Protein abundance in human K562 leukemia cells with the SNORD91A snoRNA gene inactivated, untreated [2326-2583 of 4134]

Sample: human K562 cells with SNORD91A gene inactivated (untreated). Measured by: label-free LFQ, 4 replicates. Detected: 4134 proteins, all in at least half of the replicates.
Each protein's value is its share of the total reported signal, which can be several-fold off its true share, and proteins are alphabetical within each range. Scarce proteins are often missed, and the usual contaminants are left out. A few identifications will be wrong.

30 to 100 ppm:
- AARSD1, Alanyl-tRNA editing protein Aarsd1
- ABCB6, ATP-binding cassette sub-family B member 6
- ABCD3, ATP-binding cassette sub-family D member 3
- ABCF3, ATP-binding cassette sub-family F member 3
- ACAD9, Complex I assembly factor ACAD9, mitochondrial
- ACOT9, Acyl-coenzyme A thioesterase 9, mitochondrial
- ACSL4, Long-chain-fatty-acid--CoA ligase 4
- ACTR1B, Beta-centractin
- ADD3, Gamma-adducin
- ADPRS, ADP-ribosylhydrolase ARH3
- AGO2, Protein argonaute-2
- AKAP8, A-kinase anchor protein 8
- ALDH5A1, Succinate-semialdehyde dehydrogenase, mitochondrial
- ALG5, Dolichyl-phosphate beta-glucosyltransferase
- ANKFY1, Rabankyrin-5
- ANKRD28, Serine/threonine-protein phosphatase 6 regulatory ankyrin repeat subunit A
- ANTXR2, Anthrax toxin receptor 2
- APMAP, Adipocyte plasma membrane-associated protein
- ARGLU1, Arginine and glutamate-rich protein 1
- ARHGAP1, Rho GTPase-activating protein 1
- ARL15, ADP-ribosylation factor-like protein 15
- ARL6IP4, ADP-ribosylation factor-like protein 6-interacting protein 4
- ATP13A1, Endoplasmic reticulum transmembrane helix translocase
- ATP2A3, Sarcoplasmic/endoplasmic reticulum calcium ATPase 3
- BCL2L1, Bcl-2-like protein 1
- BCR, Breakpoint cluster region protein
- BCS1L, Mitochondrial chaperone BCS1
- BID, BH3-interacting domain death agonist
- BST2, Bone marrow stromal antigen 2
- CANT1, Soluble calcium-activated nucleotidase 1
- CCDC124, Coiled-coil domain-containing protein 124
- CCDC6, Coiled-coil domain-containing protein 6
- CCDC86, Coiled-coil domain-containing protein 86
- CCNK, Cyclin-K
- CD47, Leukocyte surface antigen CD47
- CDC16, Cell division cycle protein 16 homolog
- CDKAL1, Threonylcarbamoyladenosine tRNA methylthiotransferase
- CEP43, Centrosomal protein 43
- CHML, Rab proteins geranylgeranyltransferase component A 2
- CIAO1, Probable cytosolic iron-sulfur protein assembly protein CIAO1
- CLCC1, Chloride channel CLIC-like protein 1
- CLPB, Mitochondrial disaggregase
- CMTR1, Cap-specific mRNA (nucleoside-2'-O-)-methyltransferase 1
- COX6B1, Cytochrome c oxidase subunit 6B1
- CPSF4, Cleavage and polyadenylation specificity factor subunit 4
- CREB1, Cyclic AMP-responsive element-binding protein 1
- CSRP1, Cysteine and glycine-rich protein 1
- CTPS2, CTP synthase 2
- CTR9, RNA polymerase-associated protein CTR9 homolog
- CTSH, Pro-cathepsin H
- CUL5, Cullin-5
- CWC22, Pre-mRNA-splicing factor CWC22 homolog
- DCTD, Deoxycytidylate deaminase
- DCTN6, Dynactin subunit 6
- DCUN1D1, DCN1-like protein 1
- DCUN1D5, DCN1-like protein 5
- DDX51, ATP-dependent RNA helicase DDX51
- DDX56, Probable ATP-dependent RNA helicase DDX56
- DHODH, Dihydroorotate dehydrogenase (quinone), mitochondrial
- DHX29, ATP-dependent RNA helicase DHX29
- DHX37, Probable ATP-dependent RNA helicase DHX37
- DIABLO, Diablo IAP-binding mitochondrial protein
- DLGAP5, Disks large-associated protein 5
- DNAJB6, DnaJ homolog subfamily B member 6
- DNAJC10, DnaJ homolog subfamily C member 10
- DPF2, Zinc finger protein ubi-d4
- DUS3L, tRNA-dihydrouridine(47) synthase [NAD(P)(+)]-like
- ECHDC1, Ethylmalonyl-CoA decarboxylase
- EIF2AK2, Interferon-induced, double-stranded RNA-activated protein kinase
- EMC8, ER membrane protein complex subunit 8
- EML2, Echinoderm microtubule-associated protein-like 2
- EML4, Echinoderm microtubule-associated protein-like 4
- EPHX1, Epoxide hydrolase 1
- ERAL1, GTPase Era, mitochondrial
- ERBIN, Erbin
- ERI1, 3'-5' exoribonuclease 1
- EXOC1, Exocyst complex component 1
- EXOC4, Exocyst complex component 4
- EXOSC5, Exosome complex component RRP46
- EXOSC6, Exosome complex component MTR3
- FAM114A2, Protein FAM114A2
- FAM120A, Constitutive coactivator of PPAR-gamma-like protein 1
- FLAD1, FAD synthase
- FN3K, Fructosamine-3-kinase
- FOXK1, Forkhead box protein K1
- GBE1, 1,4-alpha-glucan-branching enzyme
- GGA1, ADP-ribosylation factor-binding protein GGA1
- GMFG, Glia maturation factor gamma
- GNAQ, Guanine nucleotide-binding protein G(q) subunit alpha
- GNL3L, Guanine nucleotide-binding protein-like 3-like protein
- GNS, N-acetylglucosamine-6-sulfatase
- GOLGA2, Golgin subfamily A member 2
- GSK3A, Glycogen synthase kinase-3 alpha
- HAX1, HCLS1-associated protein X-1
- HDAC6, Protein deacetylase HDAC6
- HGH1, Protein HGH1 homolog
- HMGN5, High mobility group nucleosome-binding domain-containing protein 5
- HPF1, Histone PARylation factor 1
- HSD17B12, Very-long-chain 3-oxoacyl-CoA reductase
- IBA57, Iron-sulfur cluster assembly factor IBA57, mitochondrial
- INTS11, Integrator complex subunit 11
- IPO8, Importin-8
- IRF3, Interferon regulatory factor 3
- KGD4, Alpha-ketoglutarate dehydrogenase component 4
- KNTC1, Kinetochore-associated protein 1
- KPNA1, Importin subunit alpha-5
- LAMTOR2, Ragulator complex protein LAMTOR2
- LANCL1, Glutathione S-transferase LANCL1
- LCP2, Lymphocyte cytosolic protein 2
- LPCAT1, Lysophosphatidylcholine acyltransferase 1
- LRRFIP1, Leucine-rich repeat flightless-interacting protein 1
- LSM1, U6 snRNA-associated Sm-like protein LSm1
- LSR, Lipolysis-stimulated lipoprotein receptor
- MAN2C1, Alpha-mannosidase 2C1
- MAP4K4, non-specific serine/threonine protein kinase
- MAPK14, Mitogen-activated protein kinase 14
- MARCHF5, E3 ubiquitin-protein ligase MARCHF5
- MAVS, Mitochondrial antiviral-signaling protein
- MCAM, Cell surface glycoprotein MUC18
- MEAK7, MTOR-associated protein MEAK7
- MED17, Mediator of RNA polymerase II transcription subunit 17
- MMUT, Methylmalonyl-CoA mutase, mitochondrial
- MRPL16, Large ribosomal subunit protein uL16m
- MRPL38, Large ribosomal subunit protein mL38
- MRPL46, Large ribosomal subunit protein mL46
- MRPL58, Large ribosomal subunit protein mL62
- MRPS14, Small ribosomal subunit protein uS14m
- MRPS23, Small ribosomal subunit protein mS23
- MRPS25, Small ribosomal subunit protein mS25
- MRPS27, Small ribosomal subunit protein mS27
- MRPS34, Small ribosomal subunit protein mS34
- MSI2, RNA-binding protein Musashi homolog 2
- MT-ND5, NADH-ubiquinone oxidoreductase chain 5
- MTCH1, Mitochondrial carrier homolog 1
- MTOR, Serine/threonine-protein kinase mTOR
- NBEAL2, Neurobeachin-like protein 2
- NCKAP1, Nck-associated protein 1
- NDC80, Kinetochore protein NDC80 homolog
- NDUFA13, NADH dehydrogenase [ubiquinone] 1 alpha subcomplex subunit 13
- NDUFAF2, NADH dehydrogenase [ubiquinone] 1 alpha subcomplex assembly factor 2
- NDUFAF4, NADH dehydrogenase [ubiquinone] 1 alpha subcomplex assembly factor 4
- NDUFB3, NADH dehydrogenase [ubiquinone] 1 beta subcomplex subunit 3
- NDUFS5, NADH dehydrogenase [ubiquinone] iron-sulfur protein 5
- NFYB, Nuclear transcription factor Y subunit beta
- NFYC, Nuclear transcription factor Y subunit gamma
- NIT1, Deaminated glutathione amidase
- NOSIP, Nitric oxide synthase-interacting protein
- NT5C, 5'(3')-deoxyribonucleotidase, cytosolic type
- NUBP1, Cytosolic Fe-S cluster assembly factor NUBP1
- NUCKS1, Nuclear ubiquitous casein and cyclin-dependent kinase substrate 1
- NUDT1, Oxidized purine nucleoside triphosphate hydrolase
- NUP188, Nucleoporin NUP188
- OGA, Protein O-GlcNAcase
- PAF1, RNA polymerase II-associated factor 1 homolog
- PCYOX1, Prenylcysteine oxidase 1
- PDLIM4, PDZ and LIM domain protein 4
- PDS5B, Sister chromatid cohesion protein PDS5 homolog B
- PDXDC1, Pyridoxal-dependent decarboxylase domain-containing protein 1
- PEF1, Peflin
- PEPD, Xaa-Pro dipeptidase
- PEX14, Peroxisomal membrane protein PEX14
- PIGT, GPI-anchor transamidase component PIGT
- PIN4, Peptidyl-prolyl cis-trans isomerase NIMA-interacting 4
- PIP4K2C, Phosphatidylinositol 5-phosphate 4-kinase type-2 gamma
- PKMYT1, Membrane-associated tyrosine- and threonine-specific cdc2-inhibitory kinase
- PKN1, Serine/threonine-protein kinase N1
- PML, Protein PML
- POLA2, DNA polymerase alpha subunit B
- POLB, DNA polymerase beta
- POLR2G, DNA-directed RNA polymerase II subunit RPB7
- POMP, Proteasome maturation protein
- PPP1R10, Serine/threonine-protein phosphatase 1 regulatory subunit 10
- PRCC, Proline-rich protein PRCC
- PRIM2, DNA primase large subunit
- PRUNE1, Exopolyphosphatase PRUNE1
- PSMD10, 26S proteasome non-ATPase regulatory subunit 10
- PSMG4, Proteasome assembly chaperone 4
- PTER, N-acetyltaurine hydrolase
- PTP4A2/PTP4A1, Protein tyrosine phosphatase type IVA 2
- PUDP, Pseudouridine-5'-phosphatase
- PURB, Transcriptional regulator protein Pur-beta
- QTRT1, Queuine tRNA-ribosyltransferase catalytic subunit 1
- RABL6, Rab-like protein 6
- RBM34, RNA-binding protein 34
- RBX1, E3 ubiquitin-protein ligase RBX1
- RDH10, Retinol dehydrogenase 10
- REEP6, Receptor expression-enhancing protein 6
- REPIN1, DNA-binding protein REPIN1
- RFC3, Replication factor C subunit 3
- RIC8A, Chaperone Ric-8A
- RIMOC1, RAB7A-interacting MON1-CCZ1 complex subunit 1
- RING1, E3 ubiquitin-protein ligase RING1
- RIOK1, Serine/threonine-protein kinase RIO1
- RNF126, E3 ubiquitin-protein ligase RNF126
- RPL26L1, Ribosomal protein uL24-like
- RPS6KA1, Ribosomal protein S6 kinase alpha-1
- RPS6KB2, Ribosomal protein S6 kinase beta-2
- RSRC2, Arginine/serine-rich coiled-coil protein 2
- RUFY1, RUN and FYVE domain-containing protein 1
- S100A11, Protein S100-A11
- SAMHD1, Deoxynucleoside triphosphate triphosphohydrolase SAMHD1
- SCARB1, Scavenger receptor class B member 1
- SDHC, Succinate dehydrogenase cytochrome b560 subunit, mitochondrial
- SELENOI, Ethanolaminephosphotransferase 1
- SHPK, Sedoheptulokinase
- SLC25A12, Electrogenic aspartate/glutamate antiporter SLC25A12, mitochondrial
- SLC25A20, Mitochondrial carnitine/acylcarnitine carrier protein
- SLC29A1, Equilibrative nucleoside transporter 1
- SLC39A7, Zinc transporter SLC39A7
- SMAP, Small acidic protein
- SMARCAD1, SWI/SNF-related matrix-associated actin-dependent regulator of chromatin subfamily A containing DEAD/H box 1
- SMARCD2, SWI/SNF-related matrix-associated actin-dependent regulator of chromatin subfamily D member 2
- SMC6, Structural maintenance of chromosomes protein 6
- SMPD4, Sphingomyelin phosphodiesterase 4
- SNX27, Sorting nexin-27
- SNX6, Sorting nexin-6
- SORT1, Sortilin
- SPTLC2, Serine palmitoyltransferase 2
- SSX1, Protein SSX1
- STIM1, Stromal interaction molecule 1
- SULT1A1/SULT1A2, Sulfotransferase 1A1
- SUZ12, Polycomb protein SUZ12
- SYNE1, Nesprin-1
- TAMM41, Phosphatidate cytidylyltransferase, mitochondrial
- TERF2IP, Telomeric repeat-binding factor 2-interacting protein 1
- TEX10, Testis-expressed protein 10
- TFIP11, Tuftelin-interacting protein 11
- THG1L, Probable tRNA(His) guanylyltransferase
- TKFC, Triokinase/FMN cyclase
- TLE3, Transducin-like enhancer protein 3
- TM9SF2, Transmembrane 9 superfamily member 2
- TMEM70, Transmembrane protein 70, mitochondrial
- TMUB1, Transmembrane and ubiquitin-like domain-containing protein 1
- TOP3B, DNA topoisomerase 3-beta-1
- TP53BP1, TP53-binding protein 1
- TRAM1, Translocating chain-associated membrane protein 1
- TRMT1, tRNA (guanine(26)-N(2))-dimethyltransferase
- TRMT6, tRNA (adenine(58)-N(1))-methyltransferase non-catalytic subunit TRM6
- TRNT1, CCA tRNA nucleotidyltransferase 1, mitochondrial
- TSC22D4, TSC22 domain family protein 4
- TXNIP, Thioredoxin-interacting protein
- UCK2, Uridine-cytidine kinase 2
- UFC1, Ubiquitin-fold modifier-conjugating enzyme 1
- UGDH, UDP-glucose 6-dehydrogenase
- UQCR10, Cytochrome b-c1 complex subunit 9
- URB1, Nucleolar pre-ribosomal-associated protein 1
- URB2, Unhealthy ribosome biogenesis protein 2 homolog
- USP11, Ubiquitin carboxyl-terminal hydrolase
- USP24, Ubiquitin carboxyl-terminal hydrolase 24
- UTP6, U3 small nucleolar RNA-associated protein 6 homolog
- VIRMA, Protein virilizer homolog
- XPO4, Exportin-4
- YARS2, Tyrosine--tRNA ligase, mitochondrial
- YRDC, Threonylcarbamoyl-AMP synthase
- ZC3H14, Zinc finger CCCH domain-containing protein 14
- ZMYND8, Zinc finger MYND-type containing 8
- ZNF512, Zinc finger protein 512
- ZNF598, E3 ubiquitin-protein ligase ZNF598